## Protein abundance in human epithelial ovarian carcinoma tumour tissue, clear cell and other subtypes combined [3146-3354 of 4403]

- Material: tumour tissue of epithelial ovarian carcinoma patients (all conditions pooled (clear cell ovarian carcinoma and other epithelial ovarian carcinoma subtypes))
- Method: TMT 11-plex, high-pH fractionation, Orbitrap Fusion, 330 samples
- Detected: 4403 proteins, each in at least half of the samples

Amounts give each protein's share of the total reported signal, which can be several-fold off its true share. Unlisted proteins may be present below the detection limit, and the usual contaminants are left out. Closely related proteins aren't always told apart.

HERC4 (Probable E3 ubiquitin-protein ligase HERC4): 15 ppm; ITPR1 (Inositol 1,4,5-trisphosphate-gated calcium channel ITPR1): 15 ppm, detected in 300 of 330; AGPAT3 (1-acyl-sn-glycerol-3-phosphate acyltransferase gamma): 15 ppm, detected in 250 of 330; DHRS3 (Short-chain dehydrogenase/reductase 3): 15 ppm, detected in 270 of 330; SH3BP1 (SH3 domain-binding protein 1): 15 ppm; OSBPL8 (Oxysterol-binding protein-related protein 8): 15 ppm; MRPL43 (Large ribosomal subunit protein mL43): 15 ppm, detected in 270 of 330; MAD1L1 (Mitotic spindle assembly checkpoint protein MAD1): 15 ppm, detected in 320 of 330; NF1 (Neurofibromin): 15 ppm; PAK4 (Serine/threonine-protein kinase PAK 4): 15 ppm, detected in 260 of 330; ARSA (Arylsulfatase A): 15 ppm, detected in 310 of 330; PDP1 ([Pyruvate dehydrogenase [acetyl-transferring]]-phosphatase 1, mitochondrial): 15 ppm, detected in 310 of 330; TMOD1 (Tropomodulin-1): 15 ppm, detected in 320 of 330; BAG3 (BAG family molecular chaperone regulator 3): 15 ppm; TUBGCP2 (Gamma-tubulin complex component 2): 15 ppm, detected in 300 of 330; VPS28 (Vacuolar protein sorting-associated protein 28 homolog): 15 ppm, detected in 320 of 330; STAM (Signal transducing adapter molecule 1): 15 ppm, detected in 310 of 330; MVD (Diphosphomevalonate decarboxylase): 15 ppm, detected in 250 of 330; NENF (Neudesin): 15 ppm, detected in 320 of 330; VTI1B (Vesicle transport through interaction with t-SNAREs homolog 1B): 15 ppm, detected in 290 of 330; RAB31 (Ras-related protein Rab-31): 15 ppm, detected in 300 of 330; REXO2 (Oligoribonuclease, mitochondrial): 15 ppm, detected in 290 of 330; TRIM47 (E3 ubiquitin-protein ligase TRIM47): 15 ppm, detected in 300 of 330; TMX2 (Thioredoxin-related transmembrane protein 2): 15 ppm, detected in 250 of 330; SPARC (SPARC): 15 ppm, detected in 320 of 330; PTPRJ (Receptor-type tyrosine-protein phosphatase eta): 15 ppm, detected in 270 of 330; IFIT1 (Antiviral innate immune response effector IFIT1): 15 ppm, detected in 230 of 330; CLIP4 (CAP-Gly domain-containing linker protein 4): 15 ppm, detected in 220 of 330.
TRIM21 (E3 ubiquitin-protein ligase TRIM21): 15 ppm, detected in 310 of 330; LMOD1 (Leiomodin-1): 15 ppm, detected in 260 of 330; RNF2 (E3 ubiquitin-protein ligase RING2): 15 ppm, detected in 280 of 330; POLD1 (DNA polymerase delta catalytic subunit): 15 ppm, detected in 290 of 330; NELFA (Negative elongation factor A): 15 ppm, detected in 320 of 330; SERPINA6 (Corticosteroid-binding globulin): 15 ppm, detected in 230 of 330; ARRB1 (Beta-arrestin-1): 15 ppm, detected in 250 of 330; LACTB (Serine beta-lactamase-like protein LACTB, mitochondrial): 15 ppm, detected in 300 of 330; CADM1 (Cell adhesion molecule 1): 15 ppm; ARHGAP18 (Rho GTPase-activating protein 18): 15 ppm, detected in 320 of 330; PRUNE1 (Exopolyphosphatase PRUNE1): 15 ppm, detected in 300 of 330; MISP (Mitotic interactor and substrate of PLK1): 15 ppm, detected in 300 of 330; DDX47 (Probable ATP-dependent RNA helicase DDX47): 15 ppm; ODR4 (Protein odr-4 homolog): 15 ppm, detected in 240 of 330; NCBP2 (Nuclear cap-binding protein subunit 2): 15 ppm, detected in 240 of 330; STARD10 (START domain-containing protein 10): 15 ppm, detected in 280 of 330; CHMP4A (Charged multivesicular body protein 4a): 15 ppm, detected in 320 of 330; PARN (Poly(A)-specific ribonuclease PARN): 15 ppm, detected in 300 of 330; ABCC3 (ATP-binding cassette sub-family C member 3): 15 ppm, detected in 250 of 330; DNASE2 (Deoxyribonuclease-2-alpha): 15 ppm, detected in 290 of 330; PPM1F (Protein phosphatase 1F): 15 ppm, detected in 290 of 330; STAT2 (Signal transducer and activator of transcription 2): 15 ppm, detected in 319 of 330; ZPR1 (Zinc finger protein ZPR1): 15 ppm, detected in 290 of 330; CLYBL (Citramalyl-CoA lyase, mitochondrial): 15 ppm, detected in 310 of 330; UTP14A (U3 small nucleolar RNA-associated protein 14 homolog A): 15 ppm, detected in 310 of 330; IVNS1ABP (Influenza virus NS1A-binding protein): 15 ppm, detected in 270 of 330; ACTR10 (Actin-related protein 10): 14 ppm, detected in 320 of 330; USP24 (Ubiquitin carboxyl-terminal hydrolase 24): 14 ppm.
GIPC1 (PDZ domain-containing protein GIPC1): 14 ppm, detected in 300 of 330; SUOX (Sulfite oxidase, mitochondrial): 14 ppm, detected in 230 of 330; MAIP1 (m-AAA protease-interacting protein 1, mitochondrial): 14 ppm, detected in 270 of 330; AAK1 (AP2-associated protein kinase 1): 14 ppm, detected in 300 of 330; STK4 (Serine/threonine-protein kinase 4): 14 ppm; TIMM9 (Mitochondrial import inner membrane translocase subunit Tim9): 14 ppm, detected in 250 of 330; HDHD2 (Haloacid dehalogenase-like hydrolase domain-containing protein 2): 14 ppm, detected in 270 of 330; MMAA (Methylmalonic aciduria type A protein, mitochondrial): 14 ppm, detected in 310 of 330; DGUOK (Deoxyguanosine kinase, mitochondrial): 14 ppm, detected in 230 of 330; ZFPL1 (Zinc finger protein-like 1): 14 ppm, detected in 290 of 330; BRCC3 (Lys-63-specific deubiquitinase BRCC36): 14 ppm, detected in 320 of 330; NACC1 (Nucleus accumbens-associated protein 1): 14 ppm; DNTTIP2 (Deoxynucleotidyltransferase terminal-interacting protein 2): 14 ppm, detected in 300 of 330; SELENOF (Selenoprotein F): 14 ppm, detected in 230 of 330; CA8 (Carbonic anhydrase-related protein): 14 ppm, detected in 270 of 330; RBM27 (RNA-binding protein 27): 14 ppm, detected in 300 of 330; ELAC2 (Zinc phosphodiesterase ELAC protein 2): 14 ppm, detected in 320 of 330; UBE3C (Ubiquitin-protein ligase E3C): 14 ppm, detected in 320 of 330; CYP1B1 (Cytochrome P450 1B1): 14 ppm, detected in 220 of 330; MYO5A (Unconventional myosin-Va): 14 ppm, detected in 290 of 330; ATP9A (Probable phospholipid-transporting ATPase IIA): 14 ppm, detected in 310 of 330; PLSCR1 (Phospholipid scramblase 1): 14 ppm, detected in 290 of 330; KIAA2013 (Uncharacterized protein KIAA2013): 14 ppm, detected in 320 of 330; NOL11 (Nucleolar protein 11): 14 ppm, detected in 280 of 330; INTS1 (Integrator complex subunit 1): 14 ppm, detected in 320 of 330; DHRS1 (Dehydrogenase/reductase SDR family member 1): 14 ppm, detected in 300 of 330; NELFCD (Negative elongation factor C/D): 14 ppm; FCSK (L-fucose kinase): 14 ppm, detected in 300 of 330.
POLR1A (DNA-directed RNA polymerase I subunit RPA1): 14 ppm, detected in 320 of 330; PRKCA (Protein kinase C alpha type): 14 ppm, detected in 250 of 330; VPS52 (Vacuolar protein sorting-associated protein 52 homolog): 14 ppm, detected in 300 of 330; ELMO1 (Engulfment and cell motility protein 1): 14 ppm, detected in 270 of 330; BPI (Bactericidal permeability-increasing protein): 14 ppm, detected in 200 of 330; PSMG1 (Proteasome assembly chaperone 1): 14 ppm, detected in 300 of 330; VPS51 (Vacuolar protein sorting-associated protein 51 homolog): 14 ppm, detected in 320 of 330; AKT1 (RAC-alpha serine/threonine-protein kinase): 14 ppm, detected in 310 of 330; TMEM192 (Transmembrane protein 192): 14 ppm, detected in 300 of 330; NAXD (ATP-dependent (S)-NAD(P)H-hydrate dehydratase): 14 ppm, detected in 300 of 330; FAM91A1 (Protein FAM91A1): 14 ppm, detected in 300 of 330; MAN2A1 (Alpha-mannosidase 2): 14 ppm; COG4 (Conserved oligomeric Golgi complex subunit 4): 14 ppm; VPS33A (Vacuolar protein sorting-associated protein 33A): 14 ppm, detected in 300 of 330; CPN2 (Carboxypeptidase N subunit 2): 14 ppm, detected in 300 of 330; CREB1 (Cyclic AMP-responsive element-binding protein 1): 14 ppm, detected in 280 of 330; ABCC1 (Multidrug resistance-associated protein 1): 14 ppm, detected in 290 of 330; ITPR2 (Inositol 1,4,5-trisphosphate-gated calcium channel ITPR2): 14 ppm, detected in 300 of 330; ARSD (Arylsulfatase D): 14 ppm; DCAF1 (DDB1- and CUL4-associated factor 1): 14 ppm, detected in 290 of 330; LOXL2 (Lysyl oxidase homolog 2): 14 ppm, detected in 250 of 330; TBC1D5 (TBC1 domain family member 5): 14 ppm; OLFM4 (Olfactomedin-4): 14 ppm, detected in 190 of 330; PGM2L1 (Glucose 1,6-bisphosphate synthase): 14 ppm, detected in 300 of 330; SREK1 (Splicing regulatory glutamine/lysine-rich protein 1): 14 ppm, detected in 300 of 330; ARIH1 (E3 ubiquitin-protein ligase ARIH1): 14 ppm; FOXK1 (Forkhead box protein K1): 14 ppm, detected in 280 of 330; F10 (Coagulation factor X): 14 ppm, detected in 200 of 330.
ITPK1 (Inositol-tetrakisphosphate 1-kinase): 14 ppm, detected in 280 of 330; POGLUT3 (Protein O-glucosyltransferase 3): 14 ppm, detected in 290 of 330; EIF2B3 (Translation initiation factor eIF2B subunit gamma): 14 ppm, detected in 270 of 330; ISY1 (Pre-mRNA-splicing factor ISY1 homolog): 14 ppm, detected in 320 of 330; PARP10 (Protein mono-ADP-ribosyltransferase PARP10): 14 ppm, detected in 320 of 330; FAM162A (Protein FAM162A): 14 ppm, detected in 310 of 330; EMG1 (Ribosomal RNA small subunit methyltransferase NEP1): 14 ppm, detected in 320 of 330; YIPF5 (Protein YIPF5): 14 ppm, detected in 220 of 330; GPC1 (Glypican-1): 14 ppm, detected in 310 of 330; SMNDC1 (Survival of motor neuron-related-splicing factor 30): 13 ppm, detected in 310 of 330; TMUB1 (Transmembrane and ubiquitin-like domain-containing protein 1): 13 ppm, detected in 300 of 330; RFC5 (Replication factor C subunit 5): 13 ppm, detected in 280 of 330; STAT5B (Signal transducer and activator of transcription 5B): 13 ppm, detected in 320 of 330; STX6 (Syntaxin-6): 13 ppm, detected in 300 of 330; EPHX2 (Bifunctional epoxide hydrolase 2): 13 ppm, detected in 310 of 330; MOCS3 (Adenylyltransferase and sulfurtransferase MOCS3): 13 ppm, detected in 300 of 330; SDF2L1 (Stromal cell-derived factor 2-like protein 1): 13 ppm, detected in 260 of 330; LPCAT3 (Lysophospholipid acyltransferase 5): 13 ppm, detected in 290 of 330; PAFAH2 (Platelet-activating factor acetylhydrolase 2, cytoplasmic): 13 ppm, detected in 300 of 330; RNF40 (E3 ubiquitin-protein ligase BRE1B): 13 ppm, detected in 300 of 330; FYTTD1 (UAP56-interacting factor): 13 ppm, detected in 290 of 330; CLIC3 (Chloride intracellular channel protein 3): 13 ppm, detected in 250 of 330; RNF20 (E3 ubiquitin-protein ligase BRE1A): 13 ppm, detected in 320 of 330; QKI (KH domain-containing RNA-binding protein QKI): 13 ppm, detected in 290 of 330; SRPK2 (SRSF protein kinase 2): 13 ppm, detected in 270 of 330; PIN1 (Peptidyl-prolyl cis-trans isomerase NIMA-interacting 1): 13 ppm, detected in 320 of 330; ECI2 (Enoyl-CoA delta isomerase 2): 13 ppm, detected in 310 of 330; DOCK1 (Dedicator of cytokinesis protein 1): 13 ppm, detected in 290 of 330.
KDSR (3-ketodihydrosphingosine reductase): 13 ppm, detected in 300 of 330; PPP1R13L (RelA-associated inhibitor): 13 ppm, detected in 320 of 330; RBM5 (RNA-binding protein 5): 13 ppm, detected in 310 of 330; CROCC (Rootletin): 13 ppm, detected in 290 of 330; GTF2F1 (General transcription factor IIF subunit 1): 13 ppm, detected in 270 of 330; RALGAPB (Ral GTPase-activating protein subunit beta): 13 ppm, detected in 310 of 330; SMCHD1 (Structural maintenance of chromosomes flexible hinge domain-containing protein 1): 13 ppm, detected in 290 of 330; AUH (Methylglutaconyl-CoA hydratase, mitochondrial): 13 ppm, detected in 230 of 330; CLDN4 (Claudin-4): 13 ppm, detected in 308 of 330; RBBP5 (Retinoblastoma-binding protein 5): 13 ppm, detected in 270 of 330; PI4K2A (Phosphatidylinositol 4-kinase type 2-alpha): 13 ppm, detected in 280 of 330; STUB1 (E3 ubiquitin-protein ligase CHIP): 13 ppm, detected in 290 of 330; GTPBP1 (GTP-binding protein 1): 13 ppm; ALDH3B1 (Aldehyde dehydrogenase family 3 member B1): 13 ppm, detected in 300 of 330; MMP7 (Matrilysin): 13 ppm, detected in 200 of 330; SDC4 (Syndecan-4): 13 ppm, detected in 300 of 330; BCL2L13 (Bcl-2-like protein 13): 13 ppm; ATP6AP2 (Renin receptor): 13 ppm, detected in 270 of 330; PLCB3 (1-phosphatidylinositol 4,5-bisphosphate phosphodiesterase beta-3): 13 ppm, detected in 280 of 330; PAF1 (RNA polymerase II-associated factor 1 homolog): 13 ppm, detected in 320 of 330; MRPL21 (Large ribosomal subunit protein bL21m): 13 ppm, detected in 300 of 330; ERGIC3 (Endoplasmic reticulum-Golgi intermediate compartment protein 3): 13 ppm, detected in 290 of 330; SGSH (N-sulphoglucosamine sulphohydrolase): 13 ppm, detected in 300 of 330; SNF8 (Vacuolar-sorting protein SNF8): 13 ppm, detected in 230 of 330; PTPN12 (Tyrosine-protein phosphatase non-receptor type 12): 13 ppm, detected in 300 of 330; EMC6 (ER membrane protein complex subunit 6): 13 ppm, detected in 290 of 330; CHD3 (Chromodomain-helicase-DNA-binding protein 3): 13 ppm, detected in 290 of 330; TMX3 (Protein disulfide-isomerase TMX3): 13 ppm, detected in 270 of 330.
RPL7L1 (Ribosomal protein uL30-like): 13 ppm; GTF2B (Transcription initiation factor IIB): 13 ppm, detected in 290 of 330; BABAM2 (BRISC and BRCA1-A complex member 2): 13 ppm; BYSL (Bystin): 13 ppm, detected in 310 of 330; SMARCC1 (SWI/SNF complex subunit SMARCC1): 13 ppm, detected in 280 of 330; SP100 (Nuclear autoantigen Sp-100): 13 ppm, detected in 310 of 330; ERAP2 (Endoplasmic reticulum aminopeptidase 2): 13 ppm, detected in 270 of 330; CAVIN3 (Caveolae-associated protein 3): 13 ppm, detected in 240 of 330; PSMG2 (Proteasome assembly chaperone 2): 13 ppm, detected in 280 of 330; GOSR1 (Golgi SNAP receptor complex member 1): 13 ppm, detected in 270 of 330; COG8 (Conserved oligomeric Golgi complex subunit 8): 13 ppm, detected in 250 of 330; PGGT1B (Geranylgeranyl transferase type-1 subunit beta): 13 ppm, detected in 270 of 330; POGZ (Pogo transposable element with ZNF domain): 13 ppm, detected in 300 of 330; LRRFIP2 (Leucine-rich repeat flightless-interacting protein 2): 13 ppm, detected in 280 of 330; SMAP1 (Stromal membrane-associated protein 1): 13 ppm, detected in 300 of 330; PUM1 (Pumilio homolog 1): 13 ppm, detected in 310 of 330; TLE1 (Transducin-like enhancer protein 1): 13 ppm, detected in 230 of 330; ITPRID2 (Protein ITPRID2): 13 ppm, detected in 280 of 330; SRPX2 (Sushi repeat-containing protein SRPX2): 13 ppm, detected in 300 of 330; AP1G2 (AP-1 complex subunit gamma-like 2): 13 ppm, detected in 310 of 330; HMCN1 (Hemicentin-1): 13 ppm, detected in 250 of 330; QTRT1 (Queuine tRNA-ribosyltransferase catalytic subunit 1): 13 ppm, detected in 310 of 330; TMEM97 (Sigma intracellular receptor 2): 13 ppm, detected in 240 of 330; MRC1 (Macrophage mannose receptor 1): 12 ppm, detected in 270 of 330; METTL14 (N(6)-adenosine-methyltransferase non-catalytic subunit METTL14): 12 ppm, detected in 290 of 330; OXA1L (Mitochondrial inner membrane protein OXA1L): 12 ppm, detected in 220 of 330; ACSS3 (Acyl-CoA synthetase short-chain family member 3, mitochondrial): 12 ppm, detected in 240 of 330; EMILIN2 (EMILIN-2): 12 ppm, detected in 290 of 330.
NPC1 (NPC intracellular cholesterol transporter 1): 12 ppm, detected in 260 of 330; UBXN7 (UBX domain-containing protein 7): 12 ppm, detected in 280 of 330; MRPL2 (Large ribosomal subunit protein uL2m): 12 ppm, detected in 280 of 330; EIF2B2 (Translation initiation factor eIF2B subunit beta): 12 ppm; BRD4 (Bromodomain-containing protein 4): 12 ppm, detected in 270 of 330; VCPIP1 (Deubiquitinating protein VCPIP1): 12 ppm, detected in 310 of 330; APIP (Methylthioribulose-1-phosphate dehydratase): 12 ppm, detected in 310 of 330; DCAF7 (DDB1- and CUL4-associated factor 7): 12 ppm; CYP51A1 (Lanosterol 14-alpha demethylase): 12 ppm, detected in 290 of 330; TMEM165 (Putative divalent cation/proton antiporter TMEM165): 12 ppm, detected in 320 of 330; L1RE1 (LINE-1 retrotransposable element ORF1 protein): 12 ppm, detected in 250 of 330; KLC2 (Kinesin light chain 2): 12 ppm, detected in 280 of 330; P3H3 (Prolyl 3-hydroxylase 3): 12 ppm, detected in 270 of 330.